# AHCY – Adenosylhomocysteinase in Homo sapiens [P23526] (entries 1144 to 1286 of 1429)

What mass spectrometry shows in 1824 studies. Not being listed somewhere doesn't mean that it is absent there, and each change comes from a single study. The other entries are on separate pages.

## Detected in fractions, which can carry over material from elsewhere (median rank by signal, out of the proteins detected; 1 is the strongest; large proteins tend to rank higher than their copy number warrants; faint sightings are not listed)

* bronchoalveolar lavage fluid, depleted of abundant proteins [#240 of 1700 (1 study)]
* U2OS cells, SDS-insoluble fraction [#190 of 1000 (1 study)]
* MOLM-13 cells, mitochondria [#280 of 2100 (1 study)]
* AsPC-1 cells, culture medium [#220 of 1300 (1 study)]
* AC16 cells, extracellular vesicles [#280 of 2000 (1 study)]
* MT-2 cells, culture medium (Homo sapiens with human T-lymphotropic virus 1) [#180 of 830 (1 study)]
* lung scaffold, decellularized extracellular matrix [#140 of 480 (1 study)]
* urine, extracellular vesicles [#260 of 1700 (5 studies, 120 to 400)]
* LN-308 cells, culture medium [#200 of 1100 (1 study)]
* brain white matter, myelin [#420 of 4600 (1 study)]
* iPSC-derived cortical neurons, insoluble fraction [#360 of 3200 (1 study)]
* HEK293T cells, FUS droplets [#300 of 2400 (1 study)]
* DOK cells, migrasomes [#300 of 2300 (1 study)]
* U2OS cells, mitochondria-enriched membranes [#390 of 3900 (1 study)]
* gastric mucus, mucus [#200 of 970 (1 study)]
* liver, S9 fraction [#190 of 850 (1 study)]
* MCF10A cells, extracellular vesicles [#250 of 1500 (2 studies, 170 to 330)]
* iPSC-derived astrocytes, extracellular vesicles (Homo sapiens with JC polyomavirus) [#390 of 3600 (1 study)]
* nasal epithelial cells, mucus [#410 of 4000 (1 study)]
* NCI-H358 cells in decellularized lung scaffold, extracellular matrix extract (Homo sapiens with Rattus norvegicus) [#360 of 3000 (1 study)]
* K562 cells, lysosomes [#410 of 3700 (1 study)]
* WI-26 fibroblasts, culture medium [#300 of 2000 (1 study)]
* dermis, salt-extractable matrix [#180 of 640 (1 study)]
* ascites, extracellular vesicles [#380 of 2900 (1 study)]
* induced pluripotent stem cells, mitochondria-enriched membranes [#410 of 3300 (1 study)]
* IMR-90 cells, insoluble fraction [#610 of 7300 (1 study)]
* CD4+ T cells, extracellular vesicles [#240 of 1000 (1 study)]
* prefrontal cortex, large extracellular vesicles [#240 of 1100 (1 study)]
* NLF cells, plasma membrane [#500 of 4300 (1 study)]
* BEAS-2B cells, nucleus [#460 of 3600 (1 study)]
* metastatic melanoma tissue, extracellular vesicles [#590 of 6000 (1 study)]
* blood plasma, extracellular vesicles [#220 of 790 (2 studies, 160 to 280)]
* monocyte-derived macrophages, culture medium [#240 of 930 (1 study)]
* brain, sarkosyl-insoluble fraction [#390 of 2500 (1 study)]
* SK-N-BE(2)-C cells, plasma membrane [#550 of 4900 (1 study)]
* HCT116 cells, membranes [#440 of 3100 (2 studies, 430 to 450)]
* NB-EBC1 cells, plasma membrane [#570 of 5000 (1 study)]
* cardiac progenitor cells, extracellular vesicles [#270 of 1100 (2 studies, 150 to 390)]
* umbilical vein endothelial cells, mitochondria [#440 of 2900 (1 study)]
* vascular smooth muscle cells, extracellular vesicles [#400 of 2300 (2 studies, 190 to 600)]
* HCC4011 cells, culture medium [#250 of 850 (1 study)]
* H2228 cells, culture medium [#320 of 1300 (1 study)]
* HEK293F cells, nucleus [#650 of 5100 (1 study)]
* SH-SY5Y cells, plasma membrane [#620 of 4600 (1 study)]
* apoptotic bodies, extracellular vesicles [#430 of 2200 (1 study)]
* frontal cortex, aggregate-depleted supernatant [#360 of 1500 (1 study)]
* KG-1a cells, SMA-resistant membranes [#480 of 2700 (1 study)]
* fetal cortex cerebroids, insoluble extracellular matrix fraction [#480 of 2500 (1 study)]
* IMR-5 cells, plasma membrane [#640 of 4500 (1 study)]
* skin, cellular extract [#370 of 1500 (1 study)]
* trophectoderm stem cells, extracellular vesicles [#460 of 2300 (1 study)]
* frontal cortex, high-speed pellet [#320 of 1100 (1 study)]
* HEK293 cells, nucleoplasm [#600 of 3700 (2 studies, 570 to 620)]
* breast fibroblasts, extracellular vesicles [#420 of 1900 (1 study)]
* SH-SY5Y cells, extracellular neuromelanin-like granules [#430 of 1900 (1 study)]
* ASC52telo cells, extracellular vesicles [#610 of 3700 (1 study)]
* fibroblasts, culture medium [#360 of 1300 (1 study)]
* lung, soluble fraction [#480 of 2300 (1 study)]
* primary NK cells, extracellular vesicles [#430 of 1700 (1 study)]
* MIA PaCa-2 cells, membranes [#490 of 2300 (1 study)]
* aorta, anion exchange late peak [#420 of 1700 (1 study)]
* HAP1 cells, mitochondria [#570 of 2700 (1 study)]
* blood plasma, depleted of abundant proteins [#660 of 3500 (2 studies, 400 to 930)]
* HEK293F cells, sucrose cushion pellet [#500 of 2000 (1 study)]
* liver, microsomes [#710 of 3800 (1 study)]
* plasma cells, cell surface [#680 of 3500 (1 study)]
* Kelly cells, plasma membrane [#670 of 3400 (1 study)]
* OMM2.5 cells, extracellular vesicles [#460 of 1600 (1 study)]
* aorta, heparin cation exchange peak [#520 of 1900 (1 study)]
* liver, low-speed pellet [#740 of 3600 (1 study)]
* fibroblasts, mitochondria-enriched membranes [#680 of 3100 (1 study)]
* U2OS cells, mitochondrial membranes [#750 of 3600 (1 study)]
* AMO-1 cells, cell surface [#640 of 2600 (3 studies, 250 to 890)]
* 3D bone model, culture medium [#610 of 2300 (1 study)]
* RPMI 8226 cells, cell surface [#650 of 2600 (2 studies, 440 to 860)]
* KBM-7 cells, chromatin [#730 of 3200 (1 study)]
* P493-6 cells, membranes [#670 of 2700 (1 study)]
* N/TERT keratinocytes, cell surface [#700 of 2800 (1 study)]
* myeloma plasma cells, cell surface [#600 of 2000 (1 study)]
* SH-SY5Y cells, mitochondria [#730 of 3000 (1 study)]
* angular gyrus, Sarkosyl-soluble fraction [#860 of 4000 (1 study)]
* HEK293T cells, mitochondria [#730 of 2800 (1 study)]
* mesenchymal stromal cells, extracellular vesicles [#650 of 2200 (1 study)]
* HEK293 cells, mitochondria [#1200 of 6900 (3 studies, 890 to 1300)]
* dental pulp stem cells, culture medium [#680 of 2300 (1 study)]
* fetal cortex cerebroids, soluble ECM fraction [#800 of 2800 (1 study)]
* NCCIT cells, membranes [#880 of 3400 (1 study)]
* glioblastoma cells, mitochondria-associated membranes [#1500 of 7500 (1 study)]
* iPSC-derived cardiac fibroblast matrix, decellularized extracellular matrix [#1600 of 5700 (1 study)]

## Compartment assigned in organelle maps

* cytosol [U2OS cells, HFFF2 cells, HEK293 cells, SGBS adipocytes, SGBS preadipocytes, THP-1 cells, iNeurons, HaCaT cells, CFBE41o- cells, A549 cells]
* cytoplasm [MRC-5 cells, fibroblasts, liver, HCT116 cells]

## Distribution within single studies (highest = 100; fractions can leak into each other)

* HCC1419 cells 100, BT-20 cells 97, HCC1143 cells 88, HCC38 cells 85, down to MCF7 cells 53
* HCC2157 cells 100, SUM185PE cells 72, MDA-MB-453 cells 64, HCC1599 cells 57, down to MDA-MB-468 cells 40
* SCC61 cells 100, JSQ-3 cells 43, SQ20B cells 17
* hepatocytes 100, liver sinusoidal endothelial cells 31, Kupffer cells 26, hepatic stellate cells 19
* induced pluripotent stem cells 100, embryoid bodies 76, foreskin fibroblasts 48
* HT-29 cells 100, induced pluripotent stem cells 91, RKO cells 53
* Caki-2 cells 100, Caki-1 cells 79, A-498 cells 64, ACHN cells 54, down to ECRF24 cells 50
* HEL92.1.7 cells 100, SD-1 cells 87, PL-21 cells 76, SIG-M5 cells 75, down to OCI-AML5 cells 41
* SK-MEL-1 cells 100, SH-4 cells 91, SK-MEL-3 cells 83, G-361 cells 48, down to A375 cells 33
* MDA-MB-453 cells extracellular vesicles 100, MDA-MB-231 cells extracellular vesicles 77, ZR-75 cells extracellular vesicles 61, MCF7 cells extracellular vesicles 19
* COR-L24 cells 100, TT cells 62, KYSE-270 cells 45, SU.86.86 cells 29
* 2102Ep cells 100, embryonic stem cells 88, foreskin fibroblasts 33
* MKN cells 100, HFE cells 59, NUGC cells 43
* fractions of trophectoderm stem cells: whole 100, extracellular vesicles 74, nanovesicles 8
* CAL-33 cells 100, SK-N-AS cells 61, HEK293T cells 55, Jurkat cells 43
* U2OS cells 100, HCT116 cells 98, HEK293T cells 68, RPE1 cells 50
* HuH-1 cells 100, PLC/PRF/5 cells 88, HepG2 cells 78, Huh7 cells 77, down to PH5CH hepatocytes 34
* NCI-H2030 cells 100, SK-MEL-2 cells 75, A431 cells 74, BLM cells 65, down to LPS141 cells 29
* U266 cells extracellular vesicles 100, MM.1S cells extracellular vesicles 81, H929 cells extracellular vesicles 42
* lung cancer cell lines culture medium 100, pancreatic cancer cell lines culture medium 98, colorectal cancer cell lines culture medium 74, cancer-associated fibroblasts culture medium 55
* SW1990 cells 100, MIA PaCa-2 cells 88, PANC-1 cells 88, HPAC cells 62, down to Panc 10.05 cells 53
* HuH-1 cells 100, PLC/PRF/5 cells 88, HepG2 cells 77, Huh7 cells 76, down to PH5CM-LTb1 cells 33
* PANC-1 cells 100, PANC-1 and stellate cell co-culture 94, pancreatic stellate cells 44
* OVSAHO cells 100, JHOC-5 cells 79, KURAMOCHI cells 61, NIH:OVCAR-3 cells 40, down to CaOV3 cells 25
* red blood cells 100, reticulocytes 47, bone marrow reticulocytes 14
* gastric tumor tissue 100, gastric tumor tissue immune cells 49, gastric tumor stroma 46
* fractions of neural stem cells: cytosol 100, whole 83, nucleus 20
* K562 cells 100, MOLM-16 cells 90, NOMO-1 cells 49
* fractions of HEK293T cells: whole 100, microsomes 89, REEP5-positive ER membrane vesicles 51

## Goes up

* BRAF-inhibitor-resistant human A375R melanoma cells selected with PLX4032; CR-1-31-B (10 nM, 36 h) vs DMSO: 1.5-fold (n=4)
* human A549 lung carcinoma cells (lysate); actinomycin D + nutlin-3a vs untreated: 1.9-fold (n=3)
* primary B cells isolated from human peripheral blood and cultured; EBV infection (4 days) vs uninfected: 1.5-fold (n=3)
* primary B cells isolated from human peripheral blood and cultured; EBV infection (7 days) vs uninfected: 1.4-fold (n=3)
* large extracellular vesicles isolated from blood plasma of healthy adults; 7 days storage vs immediate processing, citrate tube: 3.2-fold (n=3)
* human Calu-3 cells; SARS-CoV-2 infection (24 h) vs mock: 1.8-fold (n=3)
* cerebrospinal fluid from human donors; 0.1% blood spike-in vs no blood: 10-fold (n=4)
* cerebrospinal fluid from human donors; 1% blood spike-in vs no blood: 130-fold (n=4)
* cerebrospinal fluid from human patients; subarachnoid hemorrhage vs control: 1.9-fold (n=4)
* formalin-fixed paraffin-embedded tissue from colorectal cancer patients; primary colorectal cancer tumour vs normal colon tissue: 1.5-fold (n=16)
* colon tissue of patients with metastatic colorectal cancer; primary colorectal carcinoma vs normal adjacent mucosa: 2.1-fold (n=4)
* crude chromatin fraction of human HEK293 cells; heat shock vs control: 1.6-fold (n=3)
* crude chromatin fraction of human HEK293 cells; heat shock followed by recovery vs control: 2.1-fold (n=3)
* mitochondria isolated from human HEK293 cells; GTPBP8 knockout vs wild type: 1.7-fold (n=3)
* human HEK293T cells; MG132 vs DMSO in cysteine-free medium: 2.5-fold (n=4)
* human embryonic stem cell-derived skeletal muscle myotubes (GENEA016 line) differentiated in culture; testosterone, follistatin and myokine cocktail combined vs untreated: 1.5-fold (n=3)
* human induced pluripotent stem cells 201B7 vs human dermal fibroblasts HDF1388 in culture; iPSC 201B7 vs parental dermal fibroblasts: 2.4-fold (n=3)
* lysosomes isolated by Lyso-IP from human K562 CRISPRi cells (total lysosomal extract); ATP6V1E1 knockdown vs non-targeting control: 2-fold (n=3)
* human K562 chronic myeloid leukemia cells and their imatinib-resistant derivative ImR; imatinib-resistant ImR vs parental K562, both drug-free: 1.5-fold (n=4)
* immortalized human KM155C25 skeletal muscle satellite cells; differentiation day 4 (96 h) vs proliferating myoblasts (day -1): 1.4-fold (n=3)
* fresh-frozen tumour tissue from patients with liver or bile duct cancers; hepatocellular carcinoma vs intrahepatic cholangiocarcinoma on normal liver: 2.3-fold (n=6)
* liver tissue of patients with metastatic colorectal cancer vs colon tissue of patients with metastatic colorectal cancer; liver metastasis vs normal adjacent colon mucosa: 2.1-fold (n=4)
* primary non-small cell lung tumours from patients; squamous cell carcinoma vs adenocarcinoma: 1.6-fold (n=24)